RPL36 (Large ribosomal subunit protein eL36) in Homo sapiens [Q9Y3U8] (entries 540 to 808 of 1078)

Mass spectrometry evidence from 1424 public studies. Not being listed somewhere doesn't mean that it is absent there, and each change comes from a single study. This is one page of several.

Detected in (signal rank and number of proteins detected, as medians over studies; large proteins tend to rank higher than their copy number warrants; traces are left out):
prostate; rank 1000 of 4700 (2 studies, 510 to 1500)
Panc 10.05 cells; rank 1100 of 5500 (1 study)
bone marrow plasma cells; rank 1000 of 4900 (2 studies, 360 to 1700)
lymph node; rank 660 of 2000 (1 study)
synovial fibroblasts; rank 940 of 4100 (2 studies, 740 to 1100)
ME-1 cells; rank 1100 of 5800 (1 study)
ovary; rank 900 of 3600 (2 studies, 710 to 1100)
SNU-C5 cells; rank 1300 of 8000 (1 study)
hepatocytes; rank 890 of 3500 (7 studies, 440 to 1400)
perirhinal cortex; rank 1100 of 4900 (1 study)
hTERT-BJ-5ta fibroblasts; rank 720 of 2300 (1 study)
ileal surface epithelium; rank 490 of 1100 (1 study)
C-28/I2 cells; rank 930 of 3800 (1 study)
KBM-7 cells; rank 1300 of 7500 (1 study)
LN-229 cells; rank 810 of 2900 (1 study)
sperm; rank 880 of 3300 (6 studies, 400 to 3200)
colorectal tumor; rank 1100 of 5100 (4 studies, 770 to 2100)
osteoblasts; rank 1300 of 7100 (1 study)
A549 cells (Homo sapiens with Simian adenovirus Y25 with Severe acute respiratory syndrome coronavirus 2); rank 1200 of 6400 (1 study)
esophageal epithelium; rank 770 of 2500 (1 study)
fibroblasts (Homo sapiens with Human betaherpesvirus 5); rank 1300 of 6900 (1 study)
jejunal enterocytes; rank 1200 of 6200 (1 study)
BPH1 cells; rank 620 of 1600 (1 study)
WaGa cells (Homo sapiens with Merkel cell polyomavirus); rank 1000 of 4200 (1 study)
lung microvascular endothelial cells; rank 1100 of 4600 (1 study)
bronchial epithelial cells (Homo sapiens with Severe acute respiratory syndrome-related coronavirus); rank 1200 of 5400 (1 study)
HFFF2 cells (Homo sapiens with Human betaherpesvirus 5); rank 1300 of 6800 (1 study)
colorectal cancer organoids; rank 1200 of 6200 (3 studies, 150 to 1600)
A673 cells; rank 1200 of 5900 (2 studies, 510 to 1900)
Ewing sarcoma cells; rank 1400 of 7300 (1 study)
carotid atherosclerotic plaque; rank 1100 of 4400 (1 study)
COR-L24 cells; rank 1500 of 8500 (1 study)
MO3.13 cells; rank 690 of 1800 (2 studies, 670 to 700)
pheochromocytoma cells; rank 970 of 3600 (1 study)
skin; rank 980 of 3700 (7 studies, 340 to 1400)
N/TERT-1 keratinocytes; rank 1300 of 6900 (1 study)
mesangial cells; rank 1300 of 6800 (1 study)
HK-2 cells (Homo sapiens with Severe acute respiratory syndrome coronavirus 2); rank 1100 of 4300 (1 study)
MEL202 R625G-DEG cells; rank 1400 of 7900 (1 study)
A549 cells (Homo sapiens with Human adenovirus C serotype 5); rank 1200 of 5600 (1 study)
fibroblasts (Homo sapiens with human cytomegalovirus); rank 1300 of 6600 (1 study)
SGBS preadipocytes; rank 830 of 2600 (1 study)
A549 cells (Homo sapiens with Severe acute respiratory syndrome coronavirus 2); rank 1000 of 4100 (4 studies, 330 to 1500)
kidney; rank 1100 of 4200 (4 studies, 760 to 1700)
tumor-associated macrophages; rank 1100 of 4700 (2 studies, 1000 to 1200)
KMS-34 cells; rank 1100 of 4700 (1 study)
U1 cells (Homo sapiens with Human immunodeficiency virus 1); rank 1300 of 6400 (1 study)
dermal lymphatic endothelial cells; rank 1100 of 4600 (1 study)
MNT-1 cells; rank 1300 of 5800 (2 studies, 770 to 1800)
high-grade glioma; rank 990 of 3500 (2 studies, 620 to 1400)
bone marrow stromal stem cells; rank 1000 of 3700 (1 study)
AC16 cells (Homo sapiens with Severe acute respiratory syndrome coronavirus 2); rank 1100 of 4400 (1 study)
GAMG cells; rank 1400 of 7000 (2 studies, 1300 to 1600)
BT-20 cells; rank 1300 of 6000 (2 studies, 230 to 2400)
urothelial tumor cells; rank 1000 of 3700 (1 study)
soleus muscle; rank 1000 of 3600 (1 study)
HLE-B3 cells; rank 1200 of 4600 (1 study)
HaCaT cells (Homo sapiens with Human alphaherpesvirus 1); rank 1300 of 5800 (1 study)
intestinal epithelial cell monolayers; rank 1300 of 5500 (1 study)
liver; rank 1200 of 4700 (19 studies, middle half 830 to 1300)
pancreatic tumor; rank 1600 of 8200 (2 studies, 1100 to 2000)
GP2d cells; rank 1400 of 6200 (1 study)
NCI-H838 cells; rank 980 of 3100 (1 study)
HFFF2 cells; rank 1400 of 6700 (1 study)
HCA2 fibroblasts; rank 780 of 2000 (1 study)
OCI-Ly1 cells; rank 1600 of 7900 (1 study)
dermal microvascular endothelial cells; rank 1400 of 6700 (2 studies, 430 to 2500)
astrocytes (Homo sapiens with Severe acute respiratory syndrome coronavirus 2); rank 1300 of 5600 (1 study)
bone marrow; rank 1100 of 3800 (2 studies, 610 to 1600)
bone marrow reticulocytes; rank 740 of 1700 (1 study)
gingival epithelial cells; rank 600 of 1100 (1 study)
endometrium; rank 1100 of 4000 (1 study)
astrocytes (Homo sapiens with Human immunodeficiency virus 1 with Severe acute respiratory syndrome coronavirus 2); rank 1300 of 5600 (1 study)
monocytes; rank 1000 of 3400 (2 studies, 960 to 1100)
medulloblastoma; rank 1600 of 7700 (2 studies, 760 to 2400)
glioblastoma tumor; rank 1000 of 3100 (1 study)
adipocytes; rank 1100 of 3700 (2 studies, 930 to 1300)
epithelium overlying fibroblastic foci; rank 900 of 2500 (1 study)
ARPE-19 cells; rank 1500 of 6600 (2 studies, 340 to 2600)
iPSC-derived macrophages; rank 1200 of 4500 (4 studies, 310 to 1800)
A549-hACE2 cells; rank 1500 of 6700 (1 study)
tear fluid; rank 1000 of 3000 (3 studies, 880 to 1300)
proximal tubular epithelial cells; rank 1500 of 6400 (1 study)
bone marrow leukemic blasts; rank 850 of 2200 (1 study)
MRC-5 cells (Homo sapiens with Simian adenovirus Y25 with Severe acute respiratory syndrome coronavirus 2); rank 1400 of 5900 (1 study)
A549-hACE2 cells (Homo sapiens with Severe acute respiratory syndrome coronavirus 2); rank 1500 of 6700 (1 study)
TT cells; rank 1700 of 8100 (1 study)
right atrium; rank 1300 of 5200 (2 studies, 1200 to 1500)
TIG-3 cells; rank 1500 of 6700 (1 study)
lung airway cells; rank 720 of 1500 (1 study)
air-liquid interface bronchial epithelial cultures (Homo sapiens with Rhinovirus C); rank 820 of 1900 (1 study)
NCI-H1568 cells; rank 1600 of 7200 (1 study)
NALM-6 cells; rank 1700 of 8100 (1 study)
SW1990 cells; rank 1600 of 7000 (1 study)
stem cell-derived cardiomyocyte aggregates; rank 1200 of 4000 (1 study)
cortical neurons; rank 880 of 2200 (1 study)
visceral adipose tissue; rank 900 of 2300 (1 study)
colon mucosa; rank 1200 of 4200 (3 studies, 1200 to 1600)
1BR3-hTERT cells; rank 1600 of 7400 (1 study)
left ventricle myocardium; rank 1000 of 2800 (1 study)
T-ALL cells; rank 1300 of 4800 (2 studies, 660 to 2000)
cancer cell lines; rank 1600 of 6900 (2 studies, 1500 to 1700)
frontal lobe; rank 1000 of 3000 (1 study)
bone marrow stromal cells; rank 1000 of 2800 (2 studies, 1000 to 1100)
lung alveoli; rank 800 of 1700 (1 study)
liver spheroids; rank 1200 of 3600 (2 studies, 940 to 1400)
tubulointerstitium; rank 700 of 1300 (1 study)
MOLT-4 cells; rank 1500 of 5600 (2 studies, 1200 to 1800)
MDA-MB-231-LM2 cells; rank 1500 of 5600 (1 study)
meninges; rank 1000 of 2800 (2 studies, 480 to 1600)
skin-derived mast cells; rank 1300 of 4100 (1 study)
pancreatic duct-like organoids; rank 1400 of 5200 (2 studies, 700 to 2100)
femoral artery; rank 1200 of 3600 (1 study)
SU-DIPGXIII cells; rank 1000 of 2600 (1 study)
colon organoids; rank 1100 of 3300 (3 studies, 460 to 1600)
Hs68 cells; rank 670 of 1200 (1 study)
CHP-212 cells; rank 870 of 1900 (1 study)
nasal epithelium ALI culture; rank 1300 of 4300 (1 study)
PEO1 cells; rank 1600 of 6300 (1 study)
tumor; rank 1600 of 6200 (1 study)
OE19 cells; rank 1100 of 3200 (1 study)
endometrial organoids; rank 660 of 1100 (1 study)
cultured breast cell line; rank 1700 of 6900 (1 study)
dental pulp stem cells; rank 1300 of 4400 (1 study)
organotypic epidermis; rank 1700 of 6700 (1 study)
gastric tumor tissue immune cells; rank 820 of 1600 (1 study)
placenta; rank 920 of 2100 (2 studies, 770 to 1100)
honeycomb cyst airway; rank 1200 of 3500 (1 study)
cultured adipocytes; rank 1600 of 6000 (1 study)
MDA-MB-435 cells; rank 930 of 2000 (1 study)
placental villi; rank 1200 of 3200 (1 study)
olfactory bulb; rank 1200 of 3300 (1 study)
hepatocyte spheroids; rank 1200 of 3200 (3 studies, 820 to 1500)
skin dermal-epidermal junction; rank 630 of 920 (1 study)
RD cells (Homo sapiens with Enterovirus A71); rank 1100 of 2600 (1 study)
iPSC-derived myoblasts; rank 1600 of 5700 (1 study)
intestine; rank 1000 of 2400 (2 studies, 940 to 1100)
brain; rank 1500 of 4900 (4 studies, 760 to 2100)
Caco-2 cells (Homo sapiens with Severe acute respiratory syndrome coronavirus 2); rank 1500 of 5100 (4 studies, 650 to 1800)
Ewing sarcoma xenograft tumors (Homo sapiens with Mus musculus); rank 1600 of 5600 (1 study)
pancreatic cancer cells; rank 1700 of 6300 (3 studies, 650 to 2500)
lymphoblastoid cells; rank 1300 of 3600 (2 studies, 950 to 1600)
ventricular zone; rank 1100 of 2600 (1 study)
paraganglioma; rank 1200 of 3500 (1 study)
left atrium; rank 1600 of 5300 (1 study)
pluripotent stem cell-derived neurons; rank 1400 of 4100 (1 study)
distal colon; rank 850 of 1600 (1 study)
small airway; rank 1100 of 2600 (1 study)
endometrial stromal cells; rank 770 of 1300 (1 study)
left ventricle; rank 1500 of 5000 (5 studies, 1400 to 3700)
T2 cells; rank 1500 of 4700 (1 study)
chronic lymphocytic leukemia cells; rank 1400 of 4000 (2 studies, 720 to 2100)
pancreatic tumor epithelium; rank 1200 of 3200 (1 study)
heart; rank 1300 of 3500 (4 studies, 810 to 1500)
placental villi (Homo sapiens with Zika virus); rank 1200 of 3200 (1 study)
entorhinal cortex; rank 1500 of 4800 (1 study)
urothelial tumoroids; rank 1400 of 3800 (1 study)
alveolar type 2 epithelial cells; rank 1100 of 2600 (1 study)
neutrophils; rank 1200 of 2800 (3 studies, 1000 to 1900)
testis; rank 1400 of 3900 (2 studies, 220 to 2600)
skeletal muscle; rank 1200 of 2800 (10 studies, middle half 990 to 1200)
peripheral blood mononuclear cells; rank 1700 of 5700 (4 studies, 680 to 3000)
iPSC-derived cardioids; rank 1500 of 4600 (1 study)
peripheral blood leukocytes; rank 1500 of 4100 (1 study)
nasal epithelium ALI culture (Homo sapiens with Severe acute respiratory syndrome coronavirus 2); rank 1500 of 4300 (1 study)
cartilage chondrocytes; rank 1300 of 3100 (1 study)
brainstem; rank 1500 of 4000 (1 study)
MDA-MB-436 cells; rank 940 of 1600 (1 study)
kidney tubulointerstitium; rank 1900 of 6800 (1 study)
kidney tubules; rank 1700 of 5000 (1 study)
proximal colon; rank 930 of 1600 (1 study)
heart left ventricle; rank 1700 of 5500 (3 studies, 1100 to 1800)
glomerulus; rank 1000 of 1900 (3 studies, 1000 to 1200)
hippocampus; rank 1600 of 4800 (3 studies, 1100 to 2500)
aortic valve; rank 1500 of 3800 (1 study)
hippocampal graft (Homo sapiens with Mus musculus); rank 2100 of 7600 (1 study)
pancreatic stroma; rank 1100 of 2000 (1 study)
sputum; rank 1100 of 1900 (2 studies, 900 to 1200)
embryoid bodies; rank 2100 of 7200 (1 study)
RERF-LC-KJ cells; rank 1400 of 3300 (1 study)
gastric tumor stroma; rank 970 of 1500 (1 study)
kidney cortex; rank 1400 of 3100 (3 studies, 150 to 2600)
decidua; rank 1100 of 1900 (1 study)
gastric tumor tissue; rank 960 of 1500 (1 study)
SiHa cells (Homo sapiens with Human papillomavirus type 16); rank 1600 of 3900 (1 study)
cerebellum; rank 1500 of 3700 (3 studies, 1100 to 1600)
MCF7 and T47D cells; rank 2200 of 7400 (1 study)
naive pluripotent stem cells; rank 1700 of 4300 (1 study)
ovarian clear cell carcinoma cells; rank 2000 of 6100 (1 study)
hepatic progenitor cells; rank 1500 of 3400 (1 study)
fibroblastic foci; rank 1200 of 2000 (2 studies, 710 to 1700)
HFFF-TERT fibroblasts (Homo sapiens with Human betaherpesvirus 5); rank 2200 of 7000 (2 studies, 1700 to 2800)
cerebral cortex; rank 2000 of 5500 (5 studies, 860 to 2100)
HEK293T cells (Homo sapiens with Severe acute respiratory syndrome coronavirus 2); rank 1900 of 5200 (1 study)
endothelial cells; rank 1400 of 2700 (2 studies, 650 to 2100)
interventricular septum; rank 2000 of 5400 (1 study)
brown adipocytes; rank 1500 of 3100 (1 study)
iPS cells; rank 1700 of 3800 (4 studies, 250 to 2100)
acute myeloid leukemia cells; rank 1800 of 4300 (1 study)
HFFF-TERT fibroblasts; rank 2300 of 6900 (2 studies, 1500 to 3100)
HFFF-TERT fibroblasts (Homo sapiens with Vaccinia virus); rank 2300 of 6900 (2 studies, 1700 to 3000)
limbal epithelial stem cells; rank 1800 of 4100 (1 study)
SW480 and SW620 cells; rank 1700 of 3700 (1 study)
cortical plate; rank 1400 of 2600 (1 study)
THP-1 macrophages (Homo sapiens with Vaccinia virus); rank 2400 of 7200 (1 study)
pancreatic neuroendocrine neoplasm; rank 2400 of 7000 (1 study)
pancreatic tumor stroma; rank 1300 of 1900 (1 study)
synovial membrane; rank 2400 of 7000 (1 study)
PANC-1 and stellate cell co-culture; rank 1400 of 2200 (1 study)
CHME3 cells; rank 1800 of 3800 (1 study)
UPMD2 cells; rank 1700 of 3200 (1 study)
GSC456 glioblastoma stem cells; rank 2500 of 7000 (1 study)
temporal artery; rank 1900 of 4200 (1 study)
internal thoracic artery endothelial cells; rank 1700 of 3000 (1 study)
prefrontal cortex; rank 2800 of 8500 (1 study)
cortical organoids; rank 2100 of 4800 (3 studies, 660 to 2700)
sonicate fluid; rank 1600 of 2700 (1 study)
iPSC-derived neuronal cells; rank 2700 of 7600 (1 study)
premotor cortex; rank 1900 of 3700 (1 study)
low-grade serous ovarian cancer cells; rank 1800 of 3400 (1 study)
right atrial appendage; rank 2000 of 3900 (1 study)
nasal mucosa; rank 2000 of 4000 (1 study)
temporal cortex; rank 2300 of 5300 (1 study)
pleura; rank 2300 of 5500 (1 study)
LM2 cells; rank 2700 of 7400 (1 study)
HCCLM3 cells; rank 2500 of 5800 (1 study)
blood neutrophils; rank 2100 of 4000 (6 studies, 1100 to 2200)
skin mast cells; rank 1800 of 2900 (1 study)
iPSC-derived retinal pigment epithelium; rank 2900 of 7600 (1 study)
adipose tissue mast cells; rank 1900 of 3000 (1 study)
A549 cells (Homo sapiens with Influenza B virus); rank 2500 of 5300 (1 study)
Tig120 fibroblasts; rank 2000 of 3500 (1 study)
Flp-In T-REx 293 cells; rank 3200 of 8300 (1 study)
B cells; rank 2400 of 4900 (2 studies, 1900 to 2900)
myocardium; rank 1900 of 2800 (1 study)
white matter; rank 2100 of 3600 (3 studies, 1200 to 3800)
cervical squamous cell carcinoma cells; rank 2800 of 6300 (1 study)
midbrain organoids; rank 2900 of 6300 (1 study)
BeWo b30 cells; rank 2400 of 4000 (1 study)
Hep3B2.1-7 cells; rank 3000 of 6600 (1 study)
iPSC-derived neural cells; rank 3500 of 8300 (1 study)
SNU-423 cells; rank 3100 of 6600 (1 study)
K029A cells; rank 3200 of 6600 (1 study)
HFFF-TERT fibroblasts (Homo sapiens with human cytomegalovirus); rank 3000 of 5800 (1 study)
renal proximal tubular epithelial cells; rank 3500 of 7500 (1 study)
substantia nigra; rank 2800 of 5000 (2 studies, 2100 to 3600)
JJN-3 cells; rank 3700 of 8400 (1 study)
urothelial cells (Homo sapiens with BK polyomavirus); rank 3500 of 7500 (1 study)
renal proximal tubular epithelial cells (Homo sapiens with BK polyomavirus); rank 3600 of 7500 (1 study)
urothelial cells; rank 3600 of 7500 (1 study)
retinal pigment epithelium; rank 3500 of 7100 (1 study)
NCI-H929 cells; rank 3900 of 8500 (1 study)
HFF cells infected with parasites (Toxoplasma gondii with Homo sapiens); rank 2800 of 4000 (1 study)
occipital artery; rank 2900 of 4200 (1 study)
mammary xenograft tumor (Homo sapiens with Mus musculus); rank 4800 of 8100 (1 study)

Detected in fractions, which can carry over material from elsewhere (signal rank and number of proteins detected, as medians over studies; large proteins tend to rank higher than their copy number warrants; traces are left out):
IMR-90 cells, insoluble fraction; rank 41 of 7300 (1 study)
NGP cells, plasma membrane; rank 49 of 5500 (1 study)
Kelly cells, plasma membrane; rank 39 of 3400 (1 study)
SK-N-BE(2)-C cells, plasma membrane; rank 62 of 4900 (1 study)
Huh7 cells, polysomes (Homo sapiens with Zika virus); rank 33 of 960 (1 study)
BEAS-2B cells, cytoplasm; rank 66 of 3800 (1 study)
SK-N-AS cells, plasma membrane; rank 71 of 4400 (1 study)
Huh7 cells, polysomes (Homo sapiens with Dengue virus); rank 32 of 880 (1 study)
virions (Zaire ebolavirus with Homo sapiens); rank 70 of 3300 (1 study)
MDA-MB-231 cells, nucleus; rank 83 of 4600 (1 study)
Huh7 cells, polysomes (Homo sapiens with Poliovirus); rank 39 of 990 (1 study)
mammary epithelial cells, ribosomes; rank 38 of 880 (1 study)
HEK293 cells, exported nanoparticle-condensate complexes; rank 66 of 2500 (1 study)
Huh7 cells, polysomes; rank 43 of 990 (1 study)